Title: ATRX – Transcriptional regulator ATRX, Homo sapiens [P46100] (entries 1 to 233 of 700)

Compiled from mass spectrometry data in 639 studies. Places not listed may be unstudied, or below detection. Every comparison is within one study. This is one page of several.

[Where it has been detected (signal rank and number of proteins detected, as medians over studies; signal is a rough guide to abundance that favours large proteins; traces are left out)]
- 451Lu cells  rank 99 of 4000 (1 study)
- iPSC-derived neural cells  rank 170 of 8300 (1 study)
- KBM-7 cells  rank 260 of 7500 (1 study)
- DKFZ-BT66 cells  rank 230 of 5700 (1 study)
- skin tumor  rank 250 of 6500 (1 study)
- DKFZ-BT40 cells  rank 300 of 5600 (1 study)
- NCI-H929 cells  rank 400 of 8500 (1 study)
- iPSC-derived neuronal cells  rank 490 of 7600 (1 study)
- embryoid bodies  rank 520 of 7200 (1 study)
- K029A cells  rank 510 of 6600 (1 study)
- OCI-Ly1 cells  rank 580 of 7900 (1 study)
- NCI-H1568 cells  rank 560 of 7200 (1 study)
- SNU-423 cells  rank 540 of 6600 (1 study)
- LM2 cells  rank 640 of 7400 (1 study)
- NALM-6 cells  rank 690 of 8100 (1 study)
- ARPE-19 cells  rank 730 of 8300 (1 study)
- cervical squamous cell carcinoma cells  rank 640 of 6300 (1 study)
- A549-hACE2 cells (Homo sapiens with Severe acute respiratory syndrome coronavirus 2)  rank 660 of 6700 (1 study)
- A549-hACE2 cells  rank 670 of 6700 (1 study)
- A549 cells (Homo sapiens with Simian adenovirus Y25 with Severe acute respiratory syndrome coronavirus 2)  rank 660 of 6400 (1 study)
- D283 Med cells  rank 860 of 9600 (1 study)
- MAST109 cells  rank 830 of 8700 (1 study)
- MCF7 and T47D cells  rank 780 of 7400 (1 study)
- fibroblasts (Homo sapiens with Human betaherpesvirus 5)  rank 760 of 6900 (1 study)
- Hep3B2.1-7 cells  rank 750 of 6600 (1 study)
- RC-K8 cells  rank 840 of 7800 (1 study)
- cultured breast cell line  rank 820 of 6900 (1 study)
- Mast97 cells  rank 920 of 8700 (1 study)
- MEL202 R625G-DEG cells  rank 950 of 7900 (1 study)
- JJN-3 cells  rank 990 of 8400 (1 study)
- Panc 10.05 cells  rank 880 of 5500 (1 study)
- TEX cells  rank 990 of 6800 (1 study)
- KCNR cells  rank 1100 of 8700 (1 study)
- naive pluripotent stem cells  rank 790 of 4300 (1 study)
- MRC-5 cells  rank 930 of 5900 (1 study)
- proximal tubular epithelial cells  rank 990 of 6400 (1 study)
- 1BR3-hTERT cells  rank 1100 of 7400 (1 study)
- TT cells  rank 1200 of 8100 (1 study)
- monocyte-derived mature dendritic cells (Homo sapiens with Human alphaherpesvirus 2)  rank 810 of 3900 (1 study)
- MRC-5 cells (Homo sapiens with Simian adenovirus Y25 with Severe acute respiratory syndrome coronavirus 2)  rank 1000 of 5900 (1 study)
- HFFF-TERT fibroblasts (Homo sapiens with Human betaherpesvirus 5)  rank 1100 of 7000 (2 studies, 840 to 1400)
- VCaP cells  rank 1100 of 7100 (1 study)
- 1321N1 cells  rank 1400 of 11000 (1 study)
- HCCLM3 cells  rank 1100 of 5800 (1 study)
- mature monocyte-derived dendritic cells  rank 860 of 3800 (1 study)
- N/TERT-1 keratinocytes  rank 1200 of 6900 (1 study)
- SW480 and SW620 cells  rank 860 of 3700 (1 study)
- LNCaP AI cells  rank 1200 of 6700 (1 study)
- cortical plate  rank 720 of 2600 (1 study)
- CHME3 cells  rank 880 of 3800 (1 study)
- KYSE-270 cells  rank 1300 of 8300 (1 study)
- TIG-3 cells  rank 1200 of 6700 (1 study)
- pancreatic cancer cells  rank 1100 of 6300 (3 studies, 860 to 3000)
- A549 cells (Homo sapiens with Human adenovirus C serotype 5)  rank 1100 of 5600 (1 study)
- stem cell-derived cerebral organoids  rank 1100 of 5600 (1 study)
- fibroblasts (Homo sapiens with Murine respirovirus)  rank 1300 of 7300 (1 study)
- fibroblasts  rank 1300 of 7300 (3 studies, 1000 to 2900)
- COR-L24 cells  rank 1400 of 8500 (1 study)
- HaCaT cells (Homo sapiens with Human alphaherpesvirus 1)  rank 1200 of 5800 (1 study)
- foreskin fibroblasts  rank 1300 of 7200 (1 study)
- monocyte-derived mature dendritic cells  rank 1000 of 3900 (1 study)
- T-ALL cells  rank 1100 of 4800 (2 studies, 1100 to 1200)
- CD34+ hematopoietic stem/progenitor cells  rank 1400 of 7000 (1 study)
- Ewing sarcoma xenograft tumors (Homo sapiens with Mus musculus)  rank 1200 of 5600 (1 study)
- SK-N-SH cells (Homo sapiens with Severe acute respiratory syndrome coronavirus 2)  rank 1100 of 4600 (1 study)
- A-498 cells  rank 1400 of 7400 (1 study)
- renal proximal tubular epithelial cells  rank 1400 of 7500 (1 study)
- renal proximal tubular epithelial cells (Homo sapiens with BK polyomavirus)  rank 1400 of 7500 (1 study)
- monocyte-derived mature dendritic cells (Homo sapiens with Human alphaherpesvirus 1)  rank 1000 of 3900 (1 study)
- HLE-B3 cells  rank 1100 of 4600 (1 study)
- MDA-MB-231-LM2 cells  rank 1300 of 5600 (1 study)
- HK-2 cells (Homo sapiens with Severe acute respiratory syndrome coronavirus 2)  rank 1100 of 4300 (1 study)
- iPSC-derived retinal pigment epithelium  rank 1600 of 7600 (1 study)
- HFFF2 cells  rank 1500 of 6700 (1 study)
- Ishikawa cells  rank 1500 of 6800 (1 study)
- tumor  rank 1400 of 6200 (1 study)
- valve interstitial cells  rank 1600 of 7600 (1 study)
- ovarian clear cell carcinoma cells  rank 1400 of 6100 (1 study)
- BLM cells  rank 1600 of 7700 (1 study)
- kidney tubular epithelial cells  rank 1800 of 9200 (1 study)
- bone marrow mesenchymal stem cells  rank 1600 of 7100 (1 study)
- GAMG cells  rank 1600 of 7000 (2 studies, 1200 to 1900)
- SH-SY5Y cells  rank 1600 of 7300 (14 studies, middle half 950 to 2100)
- osteosarcoma cells  rank 1600 of 7100 (1 study)
- LS1034 cells  rank 1700 of 7900 (1 study)
- iPSC-derived astrocytes (Homo sapiens with JC polyomavirus)  rank 1700 of 7600 (1 study)
- A673 cells  rank 1500 of 5900 (2 studies, 790 to 2200)
- HT-1080 cells  rank 1800 of 8500 (2 studies, 1600 to 2000)
- urothelial cells (Homo sapiens with BK polyomavirus)  rank 1700 of 7500 (1 study)
- iPSC-derived cardiac cells  rank 1600 of 6800 (1 study)
- HFFF-TERT fibroblasts  rank 1600 of 6900 (2 studies, 810 to 2500)
- Huh7 cells (Homo sapiens with MERS coronavirus)  rank 1700 of 6900 (1 study)
- BT-549 cells  rank 1700 of 7000 (3 studies, 680 to 2200)
- RPMI-8226 cells  rank 1600 of 6200 (2 studies, 1100 to 2100)
- dermal microvascular endothelial cells  rank 1600 of 6500 (1 study)
- peripheral blood mononuclear cells  rank 1600 of 6100 (4 studies, 1100 to 4400)
- urothelial cells  rank 1800 of 7500 (1 study)
- giant cell tumor of bone cells  rank 1700 of 7000 (1 study)
- HFFF-TERT fibroblasts (Homo sapiens with Vaccinia virus)  rank 1700 of 6900 (2 studies, 890 to 2600)
- BT-20 cells  rank 1900 of 8100 (1 study)
- HFFF2 cells (Homo sapiens with Human betaherpesvirus 5)  rank 1700 of 6800 (1 study)
- lung microvascular endothelial cells  rank 1400 of 4600 (1 study)
- soleus muscle  rank 1600 of 5800 (1 study)
- A549 cells (Homo sapiens with Severe acute respiratory syndrome coronavirus 2)  rank 1700 of 6000 (2 studies, 1300 to 2100)
- retinal pigment epithelium  rank 1800 of 7100 (1 study)
- MDA-MB-435 cells  rank 990 of 2000 (1 study)
- Huh7 cells (Homo sapiens with SARS coronavirus)  rank 1800 of 6500 (1 study)
- SF188 cells  rank 1200 of 2800 (1 study)
- AsPC-1 cells  rank 1800 of 6700 (1 study)
- cortical organoids  rank 1700 of 5400 (2 studies, 1200 to 2200)
- Flp-In T-REx 293 cells  rank 2000 of 8300 (1 study)
- Hs 578T cells  rank 1700 of 5500 (1 study)
- mammary xenograft tumor (Homo sapiens with Mus musculus)  rank 2000 of 8100 (1 study)
- 22Rv1 cells  rank 1600 of 5200 (3 studies, 1600 to 2200)
- iPSC-derived endothelial cells  rank 1900 of 6700 (1 study)
- mesenchymal stem cells  rank 1900 of 6900 (2 studies, 1000 to 2800)
- SEM cells  rank 2100 of 8100 (1 study)
- KM12L4a cells  rank 1800 of 5600 (1 study)
- MDA-MB-468 cells  rank 1900 of 6700 (3 studies, 1400 to 2000)
- NB1 cells  rank 2200 of 8300 (2 studies, 620 to 3700)
- iPSC-derived cardioids  rank 1600 of 4600 (1 study)
- SUM159PT cells  rank 1800 of 6000 (4 studies, 1100 to 3100)
- osteoblasts  rank 2000 of 7100 (1 study)
- neurons  rank 1800 of 5800 (1 study)
- Calu-3 cells (Homo sapiens with Severe acute respiratory syndrome coronavirus 2)  rank 2100 of 7400 (3 studies, 800 to 4600)
- medulloblastoma  rank 2100 of 7700 (2 studies, 1700 to 2600)
- synovial membrane  rank 2000 of 7000 (1 study)
- gastric cancer cell lines  rank 2100 of 7500 (1 study)
- induced neurons  rank 2200 of 7600 (3 studies, 930 to 2200)
- MOLT-4 cells  rank 1900 of 5600 (2 studies, 1500 to 2200)
- mature monocyte-derived dendritic cells (Homo sapiens with human herpesvirus 2)  rank 1500 of 3800 (1 study)
- U1 cells (Homo sapiens with Human immunodeficiency virus 1)  rank 2000 of 6400 (1 study)
- SW620 cells  rank 2100 of 6700 (4 studies, 1300 to 3400)
- SU.86.86 cells  rank 2300 of 7900 (1 study)
- NCI-H1975 cells  rank 2300 of 7900 (1 study)
- memory T cells  rank 1900 of 5500 (1 study)
- embryonic stem cells  rank 2200 of 7200 (5 studies, 450 to 4600)
- SK-N-BE(2) cells (Homo sapiens with Human alphaherpesvirus 3)  rank 1900 of 5600 (1 study)
- differentiated neural progenitor cells  rank 2000 of 5900 (1 study)
- pancreatic neuroendocrine neoplasm  rank 2200 of 7000 (1 study)
- HPAF-II cells  rank 1800 of 4900 (1 study)
- T-REx-293 cells  rank 2500 of 8900 (1 study)
- A549 cells (Homo sapiens with Influenza B virus)  rank 1900 of 5300 (1 study)
- RCC4 cells  rank 2100 of 6300 (1 study)
- iPSC-derived midbrain progenitor cells  rank 2100 of 6700 (1 study)
- SK-N-SH cells  rank 1500 of 3300 (1 study)
- MIA PaCa-2 cells  rank 2100 of 6100 (8 studies, middle half 1100 to 2700)
- double-positive cells  rank 2000 of 5800 (1 study)
- A549 cells  rank 2200 of 6700 (20 studies, middle half 1100 to 2900)
- brain organoids (Homo sapiens with Oropouche virus)  rank 2000 of 5200 (1 study)
- cultured cancer cells  rank 2500 of 8300 (1 study)
- LM3 cells  rank 2000 of 5300 (1 study)
- SK-MEL-28 cells  rank 2800 of 11000 (1 study)
- SW1990 cells  rank 2300 of 7000 (1 study)
- kidney organoids  rank 1800 of 4200 (1 study)
- T2 cells  rank 1900 of 4700 (1 study)
- astrocytes (Homo sapiens with Human immunodeficiency virus 1 with Severe acute respiratory syndrome coronavirus 2)  rank 2100 of 5600 (1 study)
- breast  rank 2100 of 5900 (1 study)
- ventricular zone  rank 1400 of 2600 (1 study)
- A549-ACE2 cells (Homo sapiens with Severe acute respiratory syndrome-related coronavirus)  rank 1900 of 4800 (1 study)
- A549-ACE2 cells (Homo sapiens with Severe acute respiratory syndrome coronavirus 2)  rank 2000 of 5200 (3 studies, 460 to 3100)
- articular chondrocytes  rank 2400 of 7200 (1 study)
- lentoid bodies  rank 2600 of 8700 (1 study)
- VM-Cub-1 cells  rank 1400 of 2400 (1 study)
- HT-29 cells  rank 2400 of 7100 (6 studies, 530 to 4400)
- hTERT RPE-1 cells  rank 2500 of 7800 (2 studies, 1200 to 3800)
- LS180 cells  rank 2900 of 11000 (1 study)
- bone marrow plasma cells  rank 2200 of 5900 (1 study)
- BxPC-3 cells  rank 1600 of 3400 (2 studies)
- MCF7 cells  rank 2300 of 6400 (17 studies, middle half 1700 to 3100)
- neural progenitor cells  rank 2400 of 7300 (3 studies, 1300 to 2500)
- pluripotent stem cell-derived neurons  rank 1800 of 4100 (1 study)
- OV231 cells  rank 2400 of 7200 (1 study)
- naive T cells  rank 2100 of 5400 (1 study)
- medulloblastoma tumor  rank 2600 of 8300 (1 study)
- LNCaP cells  rank 2300 of 6300 (5 studies, 1100 to 3300)
- HAP1 cells  rank 2400 of 7100 (11 studies, middle half 1200 to 3100)
- SW480 cells  rank 2400 of 6900 (7 studies, 330 to 4200)
- AC16 cells (Homo sapiens with Severe acute respiratory syndrome coronavirus 2)  rank 1900 of 4400 (1 study)
- Ramos cells  rank 2400 of 6700 (2 studies, 1300 to 3400)
- THP-1 macrophages (Homo sapiens with Vaccinia virus)  rank 2500 of 7200 (1 study)
- cancer cell lines  rank 2400 of 6900 (2 studies, 2400 to 2500)
- NCI-H2030 cells  rank 2600 of 7900 (1 study)
- A431 cells  rank 2600 of 8000 (2 studies, 2300 to 3000)
- MDA-MB-231 cells  rank 2300 of 6100 (16 studies, middle half 1900 to 2800)
- PEO1 cells  rank 2300 of 6300 (1 study)
- PC-3 cells  rank 2500 of 6900 (7 studies, 1600 to 4400)
- HFFF-TERT fibroblasts (Homo sapiens with human cytomegalovirus)  rank 2300 of 5800 (1 study)
- hESC-derived organoids  rank 2500 of 7200 (1 study)
- NBL-S cells  rank 1900 of 3900 (1 study)
- CD8+ T cells  rank 1500 of 2600 (1 study)
- A549 cells (Homo sapiens with Influenza A virus)  rank 2500 of 7100 (4 studies, 480 to 2800)
- H9 embryonic stem cells  rank 2000 of 4600 (1 study)
- RKO cells  rank 2600 of 7100 (4 studies, 1300 to 3600)
- granulosa cells  rank 2200 of 5200 (2 studies, 1900 to 2500)
- H4 cells  rank 2200 of 5100 (1 study)
- CD4+ T cells  rank 2700 of 7700 (3 studies, 1300 to 3800)
- glioma stem cells  rank 2600 of 7000 (3 studies, 2300 to 4000)
- Huh7 cells (Homo sapiens with Severe acute respiratory syndrome coronavirus 2)  rank 2700 of 7600 (1 study)
- pericytes (Homo sapiens with Severe acute respiratory syndrome coronavirus 2)  rank 2500 of 6500 (1 study)
- NCI-H660 cells  rank 3000 of 9500 (1 study)
- HepG2 cells  rank 2600 of 7400 (12 studies, middle half 2200 to 3900)
- WM239A cells  rank 2600 of 7200 (1 study)
- T47D cells  rank 2300 of 5600 (3 studies, 1200 to 2300)
- GSC456 glioblastoma stem cells  rank 2600 of 7000 (1 study)
- fibroblasts (Homo sapiens with human cytomegalovirus)  rank 2500 of 6600 (1 study)
- T24 cells  rank 2700 of 7700 (2 studies, 1800 to 3700)
- peripheral blood AML blasts  rank 2300 of 5500 (1 study)
- SK-BR-3 cells  rank 2300 of 5700 (2 studies, 1900 to 2700)
- cultured adipocytes  rank 2400 of 6000 (1 study)
- SK-MEL-2 cells  rank 2800 of 8000 (1 study)
- astrocytes (Homo sapiens with Severe acute respiratory syndrome coronavirus 2)  rank 2300 of 5600 (1 study)
- SK-MEL-147 cells  rank 2800 of 8000 (1 study)
- peripheral blood leukemia cells  rank 2300 of 5600 (3 studies, 2300 to 2500)
- SET-2 cells  rank 2400 of 5900 (1 study)
- SK-N-SH cells (Homo sapiens with Japanese encephalitis virus)  rank 1800 of 3200 (1 study)
- KMS-34 cells  rank 2200 of 4700 (1 study)
- SK-N-SH cells (Homo sapiens with West Nile virus)  rank 1800 of 3200 (1 study)
- THP-1 cells  rank 2400 of 5900 (5 studies, 920 to 3700)
- induced pluripotent stem cells  rank 2800 of 7800 (13 studies, middle half 2000 to 3400)
- PSN1 cells  rank 3000 of 8900 (1 study)
- midbrain organoids  rank 2100 of 4400 (2 studies, 1300 to 3000)
- AML cells  rank 2400 of 5700 (3 studies, 2300 to 2500)
- iPSC-derived cortical neurons  rank 2400 of 5500 (2 studies, 1400 to 3400)
- iPSC-derived podocytes  rank 1900 of 3400 (1 study)
- pericytes (Homo sapiens with Human immunodeficiency virus 1 with Severe acute respiratory syndrome coronavirus 2)  rank 2600 of 6500 (1 study)
- SNU-C5 cells (Homo sapiens with Escherichia coli)  rank 3100 of 9100 (1 study)
- U937 cells  rank 2500 of 5800 (5 studies, 440 to 2900)
- skin fibroblasts  rank 2800 of 7300 (2 studies, 1600 to 4000)
- colorectal tumor  rank 3300 of 10000 (1 study)
- astrocytes  rank 2400 of 5600 (1 study)
- SIG-M5 cells  rank 2500 of 5800 (1 study)
- NB4 cells  rank 2500 of 6000 (1 study)